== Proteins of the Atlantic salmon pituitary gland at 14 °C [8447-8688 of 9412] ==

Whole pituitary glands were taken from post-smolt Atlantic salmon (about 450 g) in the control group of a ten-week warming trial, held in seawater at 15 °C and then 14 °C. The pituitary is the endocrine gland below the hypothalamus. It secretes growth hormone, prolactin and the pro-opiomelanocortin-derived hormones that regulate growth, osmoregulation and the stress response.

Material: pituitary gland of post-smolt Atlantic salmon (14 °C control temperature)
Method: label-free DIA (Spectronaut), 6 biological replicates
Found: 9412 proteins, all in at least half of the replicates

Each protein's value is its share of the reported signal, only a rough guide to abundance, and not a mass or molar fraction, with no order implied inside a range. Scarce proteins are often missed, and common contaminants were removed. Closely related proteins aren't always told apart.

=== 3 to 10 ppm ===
gene	protein_name
adgrb3	Brain-specific angiogenesis inhibitor 3
ap4m1	AP-4 complex subunit mu-1
atxn10	Ataxin-10
cdk9	Cyclin-dependent kinase 9 isoform X1
cercam	Probable inactive glycosyltransferase 25 family member 3
cntn5	Contactin-5
cssa13hxorf56	STING ER exit protein
dync2li1	Cytoplasmic dynein 2 light intermediate chain 1
fbx9	F-box only protein
igf1r	Tyrosine-protein kinase receptor
kiaa1191	Putative monooxygenase p33MONOX
LOC100136446	C type lectin receptor A
LOC100380683	Synaptic vesicle glycoprotein 2B
LOC100380858	RCR-type E3 ubiquitin transferase
LOC106560791	Leucine-rich repeat and immunoglobulin-like domain-containing nogo receptor-interacting protein 1
LOC106560835	Transcriptional repressor CTCF-like isoform X1
LOC106561707	5'-nucleotidase domain-containing protein 3-like
LOC106562136	Ubiquitin-conjugating enzyme E2 Q2-like isoform X1
LOC106562216	HECT-type E3 ubiquitin transferase
LOC106562779	Secretory carrier-associated membrane protein
LOC106562797	KH homology domain-containing protein 4
LOC106562900	Solute carrier family 12 member 2-like isoform X1
LOC106563032	Synaptic vesicle glycoprotein 2C-like
LOC106563451	Signal-induced proliferation-associated protein 1-like isoform X1
LOC106563699	Calpain-1 catalytic subunit-like
LOC106563907	Microtubule-associated tumor suppressor candidate 2 homolog
LOC106564027	Netrin receptor UNC5
LOC106564265	DnaJ homolog subfamily B member 1-like
LOC106564884	Beta-2-glycoprotein 1
LOC106565011	Protein SDE2 homolog
LOC106567492	Glucocorticoid receptor
LOC106567800	Teneurin-1-like isoform X1
LOC106567832	RING finger protein 214-like
LOC106567841	UDP-glucuronosyltransferase-like isoform X1
LOC106567848	Glutamate receptor
LOC106568134	Dematin-like isoform X1
LOC106568376	Rab GTPase-activating protein 1-like isoform X1
LOC106568661	Tetratricopeptide repeat protein 19, mitochondrial-like
LOC106568713	Translocation protein SEC62
LOC106571902	IQ motif and SEC7 domain-containing protein 1-like isoform X1
LOC106572399	Cell division control protein 42 homolog
LOC106572444	Proteolipid protein 2-like
LOC106573004	Isocitrate dehydrogenase
LOC106573085	Contactin-1a-like
LOC106573106	Kinesin-like protein KIF21A isoform X4
LOC106573174	F-actin monooxygenase
LOC106573672	VPS9 domain-containing protein 1-like isoform X1
LOC106573819	KH homology domain-containing protein 4
LOC106573877	DAZ-associated protein 1-like isoform X1
LOC106574031	Fatty-acid amide hydrolase 1-like
LOC106574056	Calcium/calmodulin-dependent protein kinase type IV-like
LOC106574627	Rho guanine nucleotide exchange factor 7-like isoform X3
LOC106574807	MOB-like protein phocein
LOC106575022	Carbonic anhydrase 14-like isoform X1
LOC106575371	Phosphatidylinositol 4-phosphate 5-kinase type-1 alpha-like
LOC106575983	ATP-binding cassette sub-family D member 2-like
LOC106577193	Calcium-activated potassium channel subunit alpha-1
LOC106578494	Holocytochrome c-type synthase
LOC106578778	Spastin-like isoform X1
LOC106579059	Protein ADP-ribosylarginine hydrolase-like
LOC106579097	MAGUK p55 subfamily member 3-like isoform X1
LOC106579118	Plexin domain-containing protein 1-like isoform X1
LOC106579341	SRC kinase signaling inhibitor 1-like isoform X1
LOC106579449	GRAM domain-containing protein 1C-like
LOC106580104	HECT-type E3 ubiquitin transferase
LOC106581519	Small G protein signaling modulator 2-like
LOC106581769	Calcium-binding mitochondrial carrier protein Aralar1-like
LOC106583399	Endophilin-A3-like isoform X1
LOC106583956	Gamma-glutamyltransferase YwrD
LOC106584197	Rho GTPase-activating protein 39-like isoform X1
LOC106584609	Switch-associated protein 70-like
LOC106584625	Small acidic protein
LOC106585023	Thrombospondin-4-B-like
LOC106586375	Serine/threonine-protein phosphatase 6 regulatory ankyrin repeat subunit B-like isoform X1
LOC106587102	Protein kinase C and casein kinase II substrate protein 3-like isoform X1
LOC106587927	Immunoglobulin superfamily containing leucine-rich repeat protein 2-like
LOC106589071	Myosin-11-like isoform X1
LOC106589639	Protein TANC2-like isoform X1
LOC106589788	Dystonin-like
LOC106592296	Latrophilin-3-like
LOC106593087	Protein NLRC3-like
LOC106593344	Microtubule-associated tumor suppressor candidate 2-like
LOC106593504	ELAV-like protein
LOC106594732	Protein sidekick-1-like
LOC106598452	Phosphodiesterase
LOC106599606	Transmembrane protein 53-like
LOC106599757	Adhesion G protein-coupled receptor L2-like isoform X1
LOC106600087	Rap guanine nucleotide exchange factor 4-like isoform X1
LOC106603065	Ribosomal protein S6 kinase
LOC106603301	TBC1 domain family member 8B-like isoform X1
LOC106603315	Myotubularin-related protein 8-like isoform X1
LOC106604230	Septin
LOC106605334	guanylate cyclase
LOC106605397	receptor protein-tyrosine kinase
LOC106605534	Matrilin-2-like isoform X1
LOC106606701	L-methionine (R)-S-oxide reductase
LOC106606719	Protein kinase C alpha type-like
LOC106607090	RNA binding protein fox-1 homolog 2-like isoform X1
LOC106607584	Serine/threonine protein phosphatase 2A regulatory subunit
LOC106608406	RNA methyltransferase
LOC106608836	Mitochondrial inner membrane protein OXA1L-like
LOC106609111	GRAM domain-containing protein 4-like isoform X1
LOC106609845	LIM domain only protein 3-like
LOC106610491	Uncharacterized protein isoform X3
LOC106610750	Conserved oligomeric Golgi complex subunit 2
LOC106611555	Rap guanine nucleotide exchange factor 2-like isoform X1
LOC106612892	DNA-directed RNA polymerase II subunit RPB4
LOC106613326	Beta-arrestin-1 isoform X1
LOC106613551	Cytochrome b-c1 complex subunit 6, mitochondrial-like isoform X1
LOC106613886	Formin-binding protein 1-like isoform X1
lrrc45	Leucine-rich repeat-containing protein 45 isoform X1
LYPA1	palmitoyl-protein hydrolase
mcam	Cell surface glycoprotein MUC18 isoform X1
PDLI3	PDZ and LIM domain protein 3
ppcdc	Phosphopantothenoylcysteine decarboxylase
prkdc	DNA-dependent protein kinase catalytic subunit
qsox2	Sulfhydryl oxidase
rapgef2	Rap guanine nucleotide exchange factor 2 isoform X1
sgip1	SH3-containing GRB2-like protein 3-interacting protein 1 isoform X1
slmap	Sarcolemmal membrane-associated protein isoform X1
st3gal2	CMP-N-acetylneuraminate-beta-galactosamide- alpha-2,3-sialyltransferase 2 isoform X2
TAF8	Transcription initiation factor TFIID subunit 8
tldc1	TLD domain-containing protein 1
trmt13	tRNA:m(4)X modification enzyme TRM13
usp36	Ubiquitin carboxyl-terminal hydrolase 36 isoform X1
VP37A	Vacuolar protein sorting-associated protein 37A

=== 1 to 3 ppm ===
gene_name	protein_name
ak4	Adenylate kinase 4, mitochondrial
ALG12	Mannosyltransferase
brsk1	Serine/threonine-protein kinase BRSK1
CALB2	Calretinin
cdh4	Cadherin-4 isoform X1
COMD1	COMM domain-containing protein 1
dhys	Deoxyhypusine synthase isoform X1
DNJB1	DnaJ homolog subfamily B member 1
efr3a	Protein EFR3 homolog A isoform X1
f262	6-phosphofructo-2-kinase/fructose-2, 6-biphosphatase 2 isoform X1
GATD1	GATA zinc finger domain-containing protein 1
hdac8	Histone deacetylase
LOC100196092	BTB/POZ domain-containing adapter for CUL3-mediated RhoA degradation protein 3
LOC100380671	Atlastin-2 isoform X1
LOC100380707	ubiquitinyl hydrolase 1
LOC106560993	Transporter
LOC106561098	Lactadherin-like isoform X1
LOC106561490	Paired box protein Pax-6-like isoform X1
LOC106561737	Reelin
LOC106561990	Cadherin-8-like isoform X1
LOC106562040	Neural-cadherin-like isoform X1
LOC106563266	BMP/retinoic acid-inducible neural-specific protein 1
LOC106563603	Mycophenolic acid acyl-glucuronide esterase, mitochondrial-like
LOC106565131	SUZ domain-containing protein 1
LOC106565280	E3 ubiquitin-protein ligase
LOC106565378	Golgin subfamily A member 7-like
LOC106565416	Synaptotagmin-6-like
LOC106565700	Forkhead box protein P4-like isoform X1
LOC106566447	Syntaphilin-like
LOC106567734	Junctional adhesion molecule C-like
LOC106568174	Amino acid transporter
LOC106568343	Calcium/calmodulin-dependent protein kinase type IV-like
LOC106568768	Ras-related protein Rab-6B-like
LOC106570026	Elongin-A
LOC106570066	dimethylargininase
LOC106570444	Protein zer-1 homolog
LOC106570655	Alpha-1,3-mannosyl-glycoprotein 2-beta-N-acetylglucosaminyltransferase
LOC106571478	Fasciculation and elongation protein zeta-2-like isoform X1
LOC106572405	Neurofascin-like isoform X1
LOC106573309	Inositol 1,4,5-trisphosphate receptor
LOC106573518	Maestro heat-like repeat-containing protein family member 1
LOC106573976	GTP-binding protein Di-Ras1
LOC106574128	Acyl-CoA dehydrogenase family member 10-like
LOC106574285	glutaminase
LOC106574527	Ubiquitin carboxyl-terminal hydrolase 40-like
LOC106576095	Forkhead box protein P2-like
LOC106576237	Serine/threonine-protein phosphatase 6 regulatory subunit 2-like isoform X1
LOC106578314	Angiotensin-converting enzyme
LOC106578562	Syntaxin-12-like isoform X1
LOC106578921	Alpha-synuclein-like isoform X1
LOC106579150	Serine/threonine-protein kinase tousled-like 2 isoform X1
LOC106579747	Deleted in autism protein 1 homolog
LOC106580372	Rabphilin-3A-like
LOC106580455	ATPase family AAA domain-containing protein 1-A-like
LOC106581194	5'-nucleotidase
LOC106582253	Neuromedin-U-like
LOC106582345	RNA helicase
LOC106582757	CaM kinase-like vesicle-associated protein
LOC106583209	Selenocysteine-specific elongation factor-like isoform X1
LOC106584282	Protein zyg-11 homolog isoform X1
LOC106584382	alpha-1,2-Mannosidase
LOC106584638	Tripartite motif-containing protein 16-like protein
LOC106585027	Ras-related protein Rab-3
LOC106585266	Inositol polyphosphate 5-phosphatase K-like isoform X1
LOC106585518	Coiled-coil domain-containing protein 92-like
LOC106585609	inositol-polyphosphate 5-phosphatase
LOC106586470	Nck-associated protein 1 isoform X1
LOC106586477	Mitogen-activated protein kinase kinase kinase kinase 4-like isoform X1
LOC106587517	Pleckstrin homology domain-containing family A member 7-like
LOC106587569	Glucose-6-phosphate isomerase
LOC106588779	Trafficking kinesin-binding protein 1-like
LOC106589510	ABC-type glutathione-S-conjugate transporter
LOC106590019	WW domain-containing adapter protein with coiled-coil-like
LOC106590161	Progressive ankylosis protein homolog B-like isoform X1
LOC106590164	Arf-GAP with SH3 domain, ANK repeat and PH domain-containing protein 1-like isoform X1
LOC106590417	RanBP-type and C3HC4-type zinc finger-containing protein 1
LOC106590494	Apolipoprotein D
LOC106593633	Dynactin subunit 1-like
LOC106593974	Sodium/calcium exchanger 3-like
LOC106595682	Rho guanine nucleotide exchange factor 7-like
LOC106597569	Protein 4.1 homolog
LOC106600863	Integrin alpha-3-like isoform X1
LOC106601060	KN motif and ankyrin repeat domain-containing protein 2-like
LOC106601569	Syntaxin-binding protein 6-like isoform X1
LOC106601861	Nuclear GTPase SLIP-GC-like isoform X1
LOC106603050	Transgelin-3-like
LOC106603264	Roundabout homolog 1-like isoform X1
LOC106604257	Rho-related GTP-binding protein RhoG-like
LOC106604826	Dedicator of cytokinesis protein 2-like
LOC106604850	Proteoglycan 4-like isoform X1
LOC106605341	Chondroitin sulfate proteoglycan 5-like isoform X1
LOC106606025	Maestro heat-like repeat-containing protein family member 1
LOC106606483	Dynein assembly factor 5, axonemal-like
LOC106606516	Glycerophosphodiester phosphodiesterase 1-like
LOC106607344	Uncharacterized protein mslna isoform X1
LOC106609297	Coiled-coil domain-containing protein 136-like isoform X1
LOC106610487	Protein TANC2-like isoform X1
LOC106611173	Ral GTPase-activating protein subunit alpha-1-like isoform X1
LOC106611276	Spectrin beta chain
LOC106612015	Long-chain-fatty-acid--CoA ligase
LOC106612058	LON peptidase N-terminal domain and RING finger protein 1-like
LOC106612307	Uncharacterized protein LOC106612307 isoform X1
LOC106613311	Aldehyde dehydrogenase
mrm1	rRNA methyltransferase 1, mitochondrial
NAT5	N-acetyltransferase 5
PDCD4	Programmed cell death protein 4
pid1	PTB-containing, cubilin and LRP1-interacting protein
polr3a	DNA-directed RNA polymerase subunit
RT14	28S ribosomal protein S14, mitochondrial
shc3	SHC-transforming protein 3 isoform X1
snx25	Sorting nexin-25 isoform X1
tbc1d14	TBC1 domain family member 14 isoform X1
tbck	TBC domain-containing protein kinase-like protein isoform X1
tjap1	Tight junction-associated protein 1 isoform X1
tmem223	Transmembrane protein 223
TXND9	Thioredoxin domain-containing protein 9